## PLEKHO1 – Pleckstrin homology domain-containing family O member 1, Homo sapiens [Q53GL0]

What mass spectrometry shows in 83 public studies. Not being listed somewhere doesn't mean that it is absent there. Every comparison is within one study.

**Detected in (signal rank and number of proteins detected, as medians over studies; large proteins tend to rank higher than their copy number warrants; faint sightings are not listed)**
THP-1 macrophages (Homo sapiens with Vaccinia virus) — #1800 of 7200 (1 study)
hippocampal graft (Homo sapiens with Mus musculus) — #1900 of 7600 (1 study)
blood platelets — #1500 of 3700 (2 studies, 1400 to 1700)
Mast97 cells — #2400 of 8700 (1 study)
MAST109 cells — #2600 of 8700 (1 study)
platelets — #1700 of 3800 (2 studies, 1000 to 2500)
KCNR cells — #2800 of 8700 (1 study)
spleen — #1700 of 3200 (1 study)
monocyte-derived macrophages — #2600 of 5800 (3 studies, 2400 to 3300)
SEM cells — #3200 of 8100 (1 study)
THP-1 macrophages — #2700 of 4900 (3 studies, 1700 to 3200)
iPSC-derived microglia — #3200 of 6500 (1 study)
iPSC-derived neural cells — #3700 of 8300 (1 study)
germinal vesicle oocytes — #3100 of 6000 (1 study)
NB1 cells — #3700 of 8300 (2 studies, 2700 to 4800)
cerebral organoids — #3300 of 6100 (1 study)
tonsil — #3100 of 5000 (1 study)
astrocytes (Homo sapiens with Human immunodeficiency virus 1 with Severe acute respiratory syndrome coronavirus 2) — #3300 of 5600 (1 study)
cortical organoids — #3500 of 6100 (1 study)
SH-SY5Y cells — #4600 of 9000 (4 studies, 2600 to 6200)
iPSC-derived dopaminergic neurons — #4500 of 8800 (1 study)
peripheral blood mononuclear cells — #3800 of 6100 (4 studies, 1600 to 4300)
hippocampus — #3500 of 5300 (1 study)
MOLT-4 cells — #3500 of 5000 (1 study)
bone marrow plasma cells — #3800 of 5900 (1 study)
blastocyst — #3900 of 5800 (1 study)
TEX cells — #4200 of 6800 (1 study)
HFFF-TERT fibroblasts (Homo sapiens with human cytomegalovirus) — #4400 of 7300 (1 study)
IMR-90 cells — #4900 of 8800 (1 study)
astrocytes (Homo sapiens with Severe acute respiratory syndrome coronavirus 2) — #3900 of 5600 (1 study)
iPSC-derived neurons — #4700 of 8200 (2 studies, 4500 to 5000)
medulloblastoma — #4800 of 8200 (1 study)
medulloblastoma tumor — #4800 of 8300 (1 study)
SK-N-BE(2) cells — #4700 of 7600 (1 study)
embryonic stem cells — #5300 of 9300 (2 studies, 4700 to 5800)
iPSC-derived neuronal cells — #4800 of 7600 (1 study)
TIG-3 cells — #4500 of 6700 (1 study)
prefrontal cortex — #5100 of 8500 (1 study)
CD4+ T cells — #5000 of 7700 (1 study)
COR-L24 cells — #5400 of 8500 (1 study)
iPSC-derived macrophages — #5600 of 9100 (1 study)
Jurkat cells — #5300 of 7700 (1 study)
lentoid bodies — #5800 of 8700 (1 study)
iPSC-derived cardiomyocytes — #6500 of 11000 (1 study)
foreskin fibroblasts — #5900 of 9000 (1 study)
embryoid bodies — #6100 of 9000 (1 study)
colorectal tumor — #6900 of 10000 (1 study)
Merkel cell carcinoma xenograft tumor (Homo sapiens with Mus musculus) — #7400 of 11000 (1 study)

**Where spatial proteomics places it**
plasma membrane — HEK293 cells, iNeurons

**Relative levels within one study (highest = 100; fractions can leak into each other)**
haematopoietic and lymphoid cancer cell lines 100, soft tissue cancer cell lines 87, autonomic ganglia cancer cell lines 62, bone cancer cell lines 54, down to biliary tract cancer cell lines 19
HCC1599 cells 100, BT-549 cells 69, HCC2157 cells 52, SUM185PE cells 40, down to HCC1937 cells 26
KOPN-8 cells 100, 380 cells 78, COG-LL-356h cells 74, Kasumi-10 cells 67, down to ALL-PO cells 23

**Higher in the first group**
ITM2B knockdown vs control [migrasomes purified from human 786-O renal carcinoma cells]: 1.6-fold (n=3)
SARS-CoV-2 infection vs mock [primary human brain astrocytes cultured from healthy cortical tissue]: 2.4-fold (n=3)
HIV-1 and SARS-CoV-2 co-infection vs mock [primary human brain astrocytes cultured from healthy cortical tissue]: 4.2-fold (n=3)
14 days of differentiation (PBS) vs undifferentiated [human neural stem cells differentiated in culture for 14 days vs human neural stem cells in culture]: 1.6-fold (n=3)
hypoxia (1% O2, 1 week) vs normoxia (21% O2) [human HEK293 wild-type cells]: 2.1-fold (n=3)
MLN4924 (2 µM, 24 h) vs DMSO [human HEK293T cells]: 2.1-fold (n=3)
MG132 (from 2 h after infection) vs no MG132, in vaccinia virus infection at 12 h [human HFFF-TERT fibroblasts]: 1.4-fold (n=3)
elesclomol with CuCl2 vs vehicle (DMSO) [human HT-1080 fibrosarcoma cells]: 2-fold (n=3)
RSL3 vs vehicle (DMSO) [human HT-1080 fibrosarcoma cells]: 1.6-fold (n=3)
Ngn2-induced neurons (18 days) vs hiPSCs [human hiPSC-derived Ngn2-induced neurons vs human hiPSCs]: 3.9-fold (n=2)
day 12 vs day 0 of neuronal differentiation [H9 human embryonic stem cells differentiating into induced neurons by NGN2 induction]: 1.4-fold (n=2)
day 7 of neuronal induction vs undifferentiated iPSCs [human iPSC-derived cells carrying doxycycline-inducible NGN2, cultured feeder-free]: 2.1-fold (n=3)
day 14 of neuronal induction vs undifferentiated iPSCs [human iPSC-derived cells carrying doxycycline-inducible NGN2, cultured feeder-free]: 1.6-fold (n=3)
day 7 of neuronal differentiation vs undifferentiated iPSCs [human KOLF2.1J iPSCs differentiated into neurons in culture]: 2.1-fold (n=5)
day 10 of neuronal differentiation vs undifferentiated iPSCs [human KOLF2.1J iPSCs differentiated into neurons in culture]: 3.2-fold (n=5)
day 14 of neuronal differentiation vs undifferentiated iPSCs [human KOLF2.1J iPSCs differentiated into neurons in culture]: 3-fold (n=5)
day 21 of neuronal differentiation vs undifferentiated iPSCs [human KOLF2.1J iPSCs differentiated into neurons in culture]: 2.5-fold (n=5)
day 28 of neuronal differentiation vs undifferentiated iPSCs [human KOLF2.1J iPSCs differentiated into neurons in culture]: 3.2-fold (n=5)
M1 polarization (LPS + IFN-gamma) vs M2 polarization (IL-4 + IL-13) [in vitro polarized macrophages derived from blood monocytes of healthy donors]: 2.3-fold (n=3)
CAF-induced MDSC vs immature dendritic cells [monocyte-derived myeloid cells from healthy human blood donors]: quantified only in CAF-induced MDSC (n=3)
differentiated vs undifferentiated, wild type [human SH-SY5Y neuroblastoma cells]: 2.9-fold (n=3)
day 60 vs day 40 [intact dorsal forebrain-enriched telencephalic organoids grown from human H9 embryonic stem cells]: 1.3-fold (n=3)
day 90 vs day 60 [intact dorsal forebrain-enriched telencephalic organoids grown from human H9 embryonic stem cells]: 1.4-fold (n=3)
PMA-differentiated M0 macrophages vs undifferentiated THP-1 monocytes [PMA-differentiated human THP-1 macrophages vs human THP-1 cells]: quantified only in M0 (n=3)
M1-like polarization (IFN-gamma + LPS) vs M0 macrophages [PMA-differentiated human THP-1 macrophages]: 1.7-fold (n=3)

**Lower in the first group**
EBV infection (2 days) vs uninfected [primary B cells isolated from human peripheral blood and cultured]: 1.5-fold (n=3)
EBV infection (4 days) vs uninfected [primary B cells isolated from human peripheral blood and cultured]: 2.7-fold (n=3)
EBV infection (7 days) vs uninfected [primary B cells isolated from human peripheral blood and cultured]: 2.6-fold (n=3)
EBV infection (14 days) vs uninfected [primary B cells isolated from human peripheral blood and cultured]: 2.8-fold (n=3)
EBV infection (28 days) vs uninfected [primary B cells isolated from human peripheral blood and cultured]: 2.6-fold (n=3)
day 1 vs day 0 of neuronal differentiation [H9 human embryonic stem cells differentiating into induced neurons by NGN2 induction]: 1.5-fold (n=2)
day 2 vs day 0 of neuronal differentiation [H9 human embryonic stem cells differentiating into induced neurons by NGN2 induction]: 1.8-fold (n=2)
day 4 vs day 0 of neuronal differentiation [H9 human embryonic stem cells differentiating into induced neurons by NGN2 induction]: 1.5-fold (n=2)
day 8 vs day 0 of neuronal differentiation [H9 human embryonic stem cells differentiating into induced neurons by NGN2 induction]: 1.4-fold (n=2)
day 10 vs day 0 of neuronal differentiation [H9 human embryonic stem cells differentiating into induced neurons by NGN2 induction]: 1.6-fold (n=2)
JC polyomavirus infection (day 28) vs mock infection [small extracellular vesicles from the supernatant of human iPSC-derived astrocytes]: 1.9-fold (n=4)
long-term estrogen-deprived (LTED) vs parental, both serum-starved and unstimulated [human MCF7 breast cancer cells]: quantified only in parental 0 min (n=3)
differentiation for 10 days vs undifferentiated, wild type [human SH-SY5Y neuroblastoma cells]: 3.7-fold (n=3)

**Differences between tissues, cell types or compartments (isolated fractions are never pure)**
nucleus vs cytosol, resting cells [Homo sapiens CD4+ T cells]: 1.8-fold higher (n=3)
100,000 g pellet vs 10,000 g pellet [extracellular vesicles from conditioned medium of human Jurkat cells]: 3.6-fold higher (n=3)

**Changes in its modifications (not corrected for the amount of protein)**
S221 phosphorylation (Q53GL0): 30 min anti-IgM stimulation vs unstimulated, both with DMSO solvent [human BL-2 Burkitt lymphoma cells]: 1.5-fold higher (n=2)
S221 phosphorylation (Q53GL0): 10% serum (10 min) vs untreated [human cardiac myocytes (HCM) in culture]: 1.7-fold lower (n=4)
S227 phosphorylation (Q53GL0): DYRK1A(WT)-SFB overexpression vs parental [human RPE-1 retinal pigment epithelial cells]: 1.7-fold higher (n=4)
S227 phosphorylation (Q53GL0): kinase-dead DYRK1A(K188R)-SFB vs wild-type DYRK1A-SFB overexpression [human RPE-1 retinal pigment epithelial cells]: 2.2-fold lower (n=4)
S227 phosphorylation (Q53GL0): 1Ins analog (10 nM, 15 min) vs unstimulated [human SH-SY5Y neuroblastoma cells, serum-starved for 4 h]: quantified only in 1Ins analog (n=6)
S227 phosphorylation (Q53GL0): 1 day vs 0 min of differentiation [human pluripotent stem cells differentiating into cerebral organoids]: 1.4-fold higher (n=4)
S227 phosphorylation (Q53GL0): 8 days vs 0 min of differentiation [human pluripotent stem cells differentiating into cerebral organoids]: 1.8-fold higher (n=4)
S239 phosphorylation (Q53GL0): 30 min anti-IgM stimulation vs unstimulated, both with DMSO solvent [human BL-2 Burkitt lymphoma cells]: 1.7-fold higher (n=2)
S239 phosphorylation (Q53GL0): USP7 inhibitor (2 h) vs untreated [human retinal pigment epithelial cells]: 1.3-fold higher (n=3)
S239 phosphorylation (Q53GL0): USP7 inhibitor (4 h) vs untreated [human retinal pigment epithelial cells]: 1.6-fold higher (n=2)
S239 phosphorylation (Q53GL0): okadaic acid vs untreated [human retinal pigment epithelial cells]: 2.4-fold higher (n=3)
S239 phosphorylation (Q53GL0): lipid-tethered Siglec-9 glycopolypeptide vs vehicle, both with LPS for 5 min [CMAS knockout THP-1 macrophages stimulated with LPS]: 1.4-fold lower (n=3)
S271 phosphorylation (Q53GL0): 30 min anti-IgM stimulation vs unstimulated, both with DMSO solvent [human BL-2 Burkitt lymphoma cells]: 2.2-fold lower (n=2)
S271 phosphorylation (Q53GL0): 10% serum (10 min) vs untreated [human cardiac myocytes (HCM) in culture]: 12-fold lower (n=4)
S342 phosphorylation (Q53GL0): 4 days vs 0 min of differentiation [human pluripotent stem cells differentiating into cerebral organoids]: 1.3-fold lower (n=4)
T254 phosphorylation (Q53GL0): CRP-XL (10 µg/ml, 5 min) vs resting [washed blood platelets from healthy adult volunteers]: 3.4-fold lower (n=5)
T254 phosphorylation (Q53GL0): 10% serum (10 min) vs untreated [human cardiac myocytes (HCM) in culture]: 150-fold lower (n=4)